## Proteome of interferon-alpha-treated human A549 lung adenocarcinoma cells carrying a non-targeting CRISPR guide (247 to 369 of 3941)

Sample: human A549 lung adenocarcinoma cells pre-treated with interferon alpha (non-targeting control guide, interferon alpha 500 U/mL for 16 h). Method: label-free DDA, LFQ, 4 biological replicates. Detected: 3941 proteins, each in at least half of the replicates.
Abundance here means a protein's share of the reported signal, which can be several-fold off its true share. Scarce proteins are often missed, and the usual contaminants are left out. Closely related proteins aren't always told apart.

{"rank": 247, "gene name": "RPS21", "protein name": "Small ribosomal subunit protein eS21", "share (ppm)": 740, "found in": "4/4"}
{"rank": 248, "gene name": "EPHX1", "protein name": "Epoxide hydrolase 1", "share (ppm)": 740, "found in": "4/4"}
{"rank": 249, "gene name": "SPTAN1", "protein name": "Spectrin alpha chain, non-erythrocytic 1", "share (ppm)": 740, "found in": "4/4"}
{"rank": 250, "gene name": "VDAC1", "protein name": "Non-selective voltage-gated ion channel VDAC1", "share (ppm)": 740, "found in": "4/4"}
{"rank": 251, "gene name": "RPL27A", "protein name": "Large ribosomal subunit protein uL15", "share (ppm)": 740, "found in": "4/4"}
{"rank": 252, "gene name": "H2BC14/H2BC15/H2BC9/…", "protein name": "Histone H2B type 1-M", "share (ppm)": 740, "found in": "4/4"}
{"rank": 253, "gene name": "IMMT", "protein name": "MICOS complex subunit MIC60", "share (ppm)": 740, "found in": "4/4"}
{"rank": 254, "gene name": "IPO4", "protein name": "Importin-4", "share (ppm)": 730, "found in": "4/4"}
{"rank": 255, "gene name": "B2M", "protein name": "Beta-2-microglobulin", "share (ppm)": 730, "found in": "4/4"}
{"rank": 256, "gene name": "ANXA5", "protein name": "Annexin A5", "share (ppm)": 730, "found in": "4/4"}
{"rank": 257, "gene name": "MSH6", "protein name": "DNA mismatch repair protein Msh6", "share (ppm)": 720, "found in": "4/4"}
{"rank": 258, "gene name": "CRYZ", "protein name": "Quinone oxidoreductase", "share (ppm)": 720, "found in": "4/4"}
{"rank": 259, "gene name": "FKBP4", "protein name": "Peptidyl-prolyl cis-trans isomerase FKBP4", "share (ppm)": 720, "found in": "4/4"}
{"rank": 260, "gene name": "BASP1", "protein name": "Brain acid soluble protein 1", "share (ppm)": 720, "found in": "4/4"}
{"rank": 261, "gene name": "INA", "protein name": "Alpha-internexin", "share (ppm)": 720, "found in": "4/4"}
{"rank": 262, "gene name": "HSPH1", "protein name": "Heat shock protein 105 kDa", "share (ppm)": 720, "found in": "4/4"}
{"rank": 263, "gene name": "G3BP1", "protein name": "Ras GTPase-activating protein-binding protein 1", "share (ppm)": 710, "found in": "4/4"}
{"rank": 264, "gene name": "PABPC1/PABPC3", "protein name": "Polyadenylate-binding protein 1", "share (ppm)": 710, "found in": "4/4"}
{"rank": 265, "gene name": "BANF1", "protein name": "Barrier-to-autointegration factor", "share (ppm)": 710, "found in": "4/4"}
{"rank": 266, "gene name": "PRDX3", "protein name": "Thioredoxin-dependent peroxide reductase, mitochondrial", "share (ppm)": 710, "found in": "4/4"}
{"rank": 267, "gene name": "NUDT4B/NUDT4/NUDT11/…", "protein name": "Diphosphoinositol polyphosphate phosphohydrolase NUDT4B", "share (ppm)": 710, "found in": "3/4"}
{"rank": 268, "gene name": "RPL22", "protein name": "Large ribosomal subunit protein eL22", "share (ppm)": 710, "found in": "4/4"}
{"rank": 269, "gene name": "PFKP", "protein name": "ATP-dependent 6-phosphofructokinase, platelet type", "share (ppm)": 700, "found in": "4/4"}
{"rank": 270, "gene name": "PSMA6", "protein name": "Proteasome subunit alpha type-6", "share (ppm)": 700, "found in": "4/4"}
{"rank": 271, "gene name": "HNRNPF", "protein name": "Heterogeneous nuclear ribonucleoprotein F", "share (ppm)": 700, "found in": "4/4"}
{"rank": 272, "gene name": "RPL24", "protein name": "Large ribosomal subunit protein eL24", "share (ppm)": 700, "found in": "4/4"}
{"rank": 273, "gene name": "PRDX5", "protein name": "Peroxiredoxin-5, mitochondrial", "share (ppm)": 690, "found in": "4/4"}
{"rank": 274, "gene name": "MYH9", "protein name": "Myosin-9", "share (ppm)": 690, "found in": "4/4"}
{"rank": 275, "gene name": "ANP32A", "protein name": "Acidic leucine-rich nuclear phosphoprotein 32 family member A", "share (ppm)": 690, "found in": "4/4"}
{"rank": 276, "gene name": "CCT8", "protein name": "T-complex protein 1 subunit theta", "share (ppm)": 690, "found in": "4/4"}
{"rank": 277, "gene name": "FUBP1", "protein name": "Far upstream element-binding protein 1", "share (ppm)": 690, "found in": "4/4"}
{"rank": 278, "gene name": "ARHGDIA", "protein name": "Rho GDP-dissociation inhibitor 1", "share (ppm)": 690, "found in": "4/4"}
{"rank": 279, "gene name": "MCM6", "protein name": "DNA replication licensing factor MCM6", "share (ppm)": 680, "found in": "4/4"}
{"rank": 280, "gene name": "TLN1", "protein name": "Talin-1", "share (ppm)": 680, "found in": "4/4"}
{"rank": 281, "gene name": "EEF1A2", "protein name": "Elongation factor 1-alpha 2", "share (ppm)": 680, "found in": "4/4"}
{"rank": 282, "gene name": "MAP1B", "protein name": "Microtubule-associated protein 1B", "share (ppm)": 670, "found in": "4/4"}
{"rank": 283, "gene name": "PARK7", "protein name": "Parkinson disease protein 7", "share (ppm)": 670, "found in": "4/4"}
{"rank": 284, "gene name": "TRIM28", "protein name": "Transcription intermediary factor 1-beta", "share (ppm)": 660, "found in": "4/4"}
{"rank": 285, "gene name": "PRDX6", "protein name": "Peroxiredoxin-6", "share (ppm)": 660, "found in": "4/4"}
{"rank": 286, "gene name": "GDI2", "protein name": "Rab GDP dissociation inhibitor beta", "share (ppm)": 660, "found in": "4/4"}
{"rank": 287, "gene name": "RACK1", "protein name": "Small ribosomal subunit protein RACK1", "share (ppm)": 660, "found in": "4/4"}
{"rank": 288, "gene name": "ACLY", "protein name": "ATP-citrate synthase", "share (ppm)": 660, "found in": "4/4"}
{"rank": 289, "gene name": "RPL28", "protein name": "Large ribosomal subunit protein eL28", "share (ppm)": 650, "found in": "4/4"}
{"rank": 290, "gene name": "PSMA5", "protein name": "Proteasome subunit alpha type-5", "share (ppm)": 650, "found in": "4/4"}
{"rank": 291, "gene name": "NAP1L1", "protein name": "Nucleosome assembly protein 1-like 1", "share (ppm)": 650, "found in": "4/4"}
{"rank": 292, "gene name": "ATIC", "protein name": "Bifunctional purine biosynthesis protein ATIC", "share (ppm)": 650, "found in": "4/4"}
{"rank": 293, "gene name": "IPO7", "protein name": "Importin-7", "share (ppm)": 650, "found in": "4/4"}
{"rank": 294, "gene name": "KHDRBS1", "protein name": "KH domain-containing, RNA-binding, signal transduction-associated protein 1", "share (ppm)": 640, "found in": "4/4"}
{"rank": 295, "gene name": "SLC7A5", "protein name": "Large neutral amino acids transporter small subunit 1", "share (ppm)": 640, "found in": "4/4"}
{"rank": 296, "gene name": "PCBP2", "protein name": "Poly(rC)-binding protein 2", "share (ppm)": 640, "found in": "4/4"}
{"rank": 297, "gene name": "PEBP1", "protein name": "Phosphatidylethanolamine-binding protein 1", "share (ppm)": 640, "found in": "4/4"}
{"rank": 298, "gene name": "CYB5B", "protein name": "Cytochrome b5 type B", "share (ppm)": 640, "found in": "4/4"}
{"rank": 299, "gene name": "TAF15", "protein name": "TATA-binding protein-associated factor 2N", "share (ppm)": 630, "found in": "4/4"}
{"rank": 300, "gene name": "DDX21", "protein name": "Nucleolar RNA helicase 2", "share (ppm)": 630, "found in": "4/4"}
{"rank": 301, "gene name": "SRXN1", "protein name": "Sulfiredoxin-1", "share (ppm)": 630, "found in": "4/4"}
{"rank": 302, "gene name": "PPA1", "protein name": "Inorganic pyrophosphatase", "share (ppm)": 630, "found in": "4/4"}
{"rank": 303, "gene name": "PSMD11", "protein name": "26S proteasome non-ATPase regulatory subunit 11", "share (ppm)": 620, "found in": "4/4"}
{"rank": 304, "gene name": "RTCB", "protein name": "RNA-splicing ligase RtcB homolog", "share (ppm)": 620, "found in": "4/4"}
{"rank": 305, "gene name": "DBI", "protein name": "Acyl-CoA-binding protein", "share (ppm)": 620, "found in": "4/4"}
{"rank": 306, "gene name": "PHB2", "protein name": "Prohibitin-2", "share (ppm)": 620, "found in": "4/4"}
{"rank": 307, "gene name": "AHNAK", "protein name": "Neuroblast differentiation-associated protein AHNAK", "share (ppm)": 610, "found in": "4/4"}
{"rank": 308, "gene name": "CPLX2", "protein name": "Complexin-2", "share (ppm)": 610, "found in": "4/4"}
{"rank": 309, "gene name": "RPN1", "protein name": "Dolichyl-diphosphooligosaccharide--protein glycosyltransferase subunit 1", "share (ppm)": 610, "found in": "4/4"}
{"rank": 310, "gene name": "PDIA4", "protein name": "Protein disulfide-isomerase A4", "share (ppm)": 610, "found in": "4/4"}
{"rank": 311, "gene name": "SF3A3", "protein name": "Splicing factor 3A subunit 3", "share (ppm)": 610, "found in": "4/4"}
{"rank": 312, "gene name": "PDIA6", "protein name": "Protein disulfide-isomerase A6", "share (ppm)": 600, "found in": "4/4"}
{"rank": 313, "gene name": "FBL", "protein name": "rRNA 2'-O-methyltransferase fibrillarin", "share (ppm)": 600, "found in": "4/4"}
{"rank": 314, "gene name": "CHORDC1", "protein name": "Cysteine and histidine-rich domain-containing protein 1", "share (ppm)": 600, "found in": "4/4"}
{"rank": 315, "gene name": "RPS15", "protein name": "Small ribosomal subunit protein uS19", "share (ppm)": 600, "found in": "4/4"}
{"rank": 316, "gene name": "RPS25", "protein name": "Small ribosomal subunit protein eS25", "share (ppm)": 600, "found in": "4/4"}
{"rank": 317, "gene name": "DUT", "protein name": "Deoxyuridine 5'-triphosphate nucleotidohydrolase, mitochondrial", "share (ppm)": 590, "found in": "4/4"}
{"rank": 318, "gene name": "RBMX/RBMXL1", "protein name": "RNA-binding motif protein, X chromosome", "share (ppm)": 590, "found in": "4/4"}
{"rank": 319, "gene name": "CBR1", "protein name": "Carbonyl reductase [NADPH] 1", "share (ppm)": 590, "found in": "4/4"}
{"rank": 320, "gene name": "MRPL13", "protein name": "Large ribosomal subunit protein uL13m", "share (ppm)": 590, "found in": "4/4"}
{"rank": 321, "gene name": "RPL18", "protein name": "Large ribosomal subunit protein eL18", "share (ppm)": 590, "found in": "4/4"}
{"rank": 322, "gene name": "RBM3", "protein name": "RNA-binding protein 3", "share (ppm)": 590, "found in": "4/4"}
{"rank": 323, "gene name": "PA2G4", "protein name": "Proliferation-associated protein 2G4", "share (ppm)": 580, "found in": "4/4"}
{"rank": 324, "gene name": "CSTB", "protein name": "Cystatin-B", "share (ppm)": 580, "found in": "4/4"}
{"rank": 325, "gene name": "JPT1", "protein name": "Jupiter microtubule associated homolog 1", "share (ppm)": 580, "found in": "4/4"}
{"rank": 326, "gene name": "TUFM", "protein name": "Elongation factor Tu, mitochondrial", "share (ppm)": 580, "found in": "4/4"}
{"rank": 327, "gene name": "RPS11", "protein name": "Small ribosomal subunit protein uS17", "share (ppm)": 570, "found in": "4/4"}
{"rank": 328, "gene name": "HADHA", "protein name": "Trifunctional enzyme subunit alpha, mitochondrial", "share (ppm)": 570, "found in": "4/4"}
{"rank": 329, "gene name": "MCM7", "protein name": "DNA replication licensing factor MCM7", "share (ppm)": 570, "found in": "4/4"}
{"rank": 330, "gene name": "TBCB", "protein name": "Tubulin-folding cofactor B", "share (ppm)": 560, "found in": "4/4"}
{"rank": 331, "gene name": "POLD2", "protein name": "DNA polymerase delta subunit 2", "share (ppm)": 560, "found in": "4/4"}
{"rank": 332, "gene name": "MTHFD1", "protein name": "C-1-tetrahydrofolate synthase, cytoplasmic", "share (ppm)": 560, "found in": "4/4"}
{"rank": 333, "gene name": "PCNA", "protein name": "Proliferating cell nuclear antigen", "share (ppm)": 560, "found in": "4/4"}
{"rank": 334, "gene name": "EML4", "protein name": "Echinoderm microtubule-associated protein-like 4", "share (ppm)": 560, "found in": "4/4"}
{"rank": 335, "gene name": "CS", "protein name": "Citrate synthase, mitochondrial", "share (ppm)": 560, "found in": "4/4"}
{"rank": 336, "gene name": "CSE1L", "protein name": "Exportin-2", "share (ppm)": 560, "found in": "4/4"}
{"rank": 337, "gene name": "RPL21", "protein name": "Large ribosomal subunit protein eL21", "share (ppm)": 560, "found in": "4/4"}
{"rank": 338, "gene name": "ARPC4", "protein name": "Actin-related protein 2/3 complex subunit 4", "share (ppm)": 550, "found in": "4/4"}
{"rank": 339, "gene name": "RHOA/RHOC", "protein name": "Transforming protein RhoA", "share (ppm)": 550, "found in": "4/4"}
{"rank": 340, "gene name": "RTN4", "protein name": "Reticulon-4", "share (ppm)": 550, "found in": "4/4"}
{"rank": 341, "gene name": "UBE2N/UBE2NL", "protein name": "Ubiquitin-conjugating enzyme E2 N", "share (ppm)": 550, "found in": "4/4"}
{"rank": 342, "gene name": "C1QBP", "protein name": "Complement component 1 Q subcomponent-binding protein, mitochondrial", "share (ppm)": 550, "found in": "4/4"}
{"rank": 343, "gene name": "SP100", "protein name": "Nuclear autoantigen Sp-100", "share (ppm)": 540, "found in": "4/4"}
{"rank": 344, "gene name": "HNRNPDL", "protein name": "Heterogeneous nuclear ribonucleoprotein D-like", "share (ppm)": 540, "found in": "4/4"}
{"rank": 345, "gene name": "IMPDH2", "protein name": "Inosine-5'-monophosphate dehydrogenase 2", "share (ppm)": 540, "found in": "4/4"}
{"rank": 346, "gene name": "SHMT2", "protein name": "Serine hydroxymethyltransferase, mitochondrial", "share (ppm)": 530, "found in": "4/4"}
{"rank": 347, "gene name": "RPS27L", "protein name": "Ribosomal protein eS27-like", "share (ppm)": 530, "found in": "4/4"}
{"rank": 348, "gene name": "EZR", "protein name": "Ezrin", "share (ppm)": 530, "found in": "4/4"}
{"rank": 349, "gene name": "PRDX4", "protein name": "Peroxiredoxin-4", "share (ppm)": 530, "found in": "4/4"}
{"rank": 350, "gene name": "SNRPG/SNRPGP15", "protein name": "Small nuclear ribonucleoprotein G", "share (ppm)": 530, "found in": "4/4"}
{"rank": 351, "gene name": "TPM4", "protein name": "Tropomyosin alpha-4 chain", "share (ppm)": 530, "found in": "4/4"}
{"rank": 352, "gene name": "RPL35", "protein name": "Large ribosomal subunit protein uL29", "share (ppm)": 530, "found in": "4/4"}
{"rank": 353, "gene name": "EIF6", "protein name": "Eukaryotic translation initiation factor 6", "share (ppm)": 520, "found in": "4/4"}
{"rank": 354, "gene name": "RPL23", "protein name": "Large ribosomal subunit protein uL14", "share (ppm)": 520, "found in": "4/4"}
{"rank": 355, "gene name": "CLIC1", "protein name": "Chloride intracellular channel protein 1", "share (ppm)": 510, "found in": "4/4"}
{"rank": 356, "gene name": "EIF3C/EIF3CL", "protein name": "Eukaryotic translation initiation factor 3 subunit C", "share (ppm)": 510, "found in": "4/4"}
{"rank": 357, "gene name": "ECH1", "protein name": "Delta(3,5)-Delta(2,4)-dienoyl-CoA isomerase, mitochondrial", "share (ppm)": 510, "found in": "4/4"}
{"rank": 358, "gene name": "VDAC2", "protein name": "Non-selective voltage-gated ion channel VDAC2", "share (ppm)": 510, "found in": "4/4"}
{"rank": 359, "gene name": "HADHB", "protein name": "Trifunctional enzyme subunit beta, mitochondrial", "share (ppm)": 510, "found in": "4/4"}
{"rank": 360, "gene name": "PSMB1", "protein name": "Proteasome subunit beta type-1", "share (ppm)": 510, "found in": "4/4"}
{"rank": 361, "gene name": "CCT7", "protein name": "T-complex protein 1 subunit eta", "share (ppm)": 510, "found in": "4/4"}
{"rank": 362, "gene name": "MAT2A", "protein name": "S-adenosylmethionine synthase isoform type-2", "share (ppm)": 500, "found in": "4/4"}
{"rank": 363, "gene name": "FABP5", "protein name": "Fatty acid-binding protein 5", "share (ppm)": 500, "found in": "4/4"}
{"rank": 364, "gene name": "CACYBP", "protein name": "Calcyclin-binding protein", "share (ppm)": 500, "found in": "4/4"}
{"rank": 365, "gene name": "CBX3", "protein name": "Chromobox protein homolog 3", "share (ppm)": 500, "found in": "4/4"}
{"rank": 366, "gene name": "HNRNPAB", "protein name": "Heterogeneous nuclear ribonucleoprotein A/B", "share (ppm)": 500, "found in": "4/4"}
{"rank": 367, "gene name": "EIF1/EIF1B", "protein name": "Eukaryotic translation initiation factor 1", "share (ppm)": 500, "found in": "4/4"}
{"rank": 368, "gene name": "PON2", "protein name": "Serum paraoxonase/arylesterase 2", "share (ppm)": 490, "found in": "4/4"}
{"rank": 369, "gene name": "PDCD11", "protein name": "Protein RRP5 homolog", "share (ppm)": 490, "found in": "4/4"}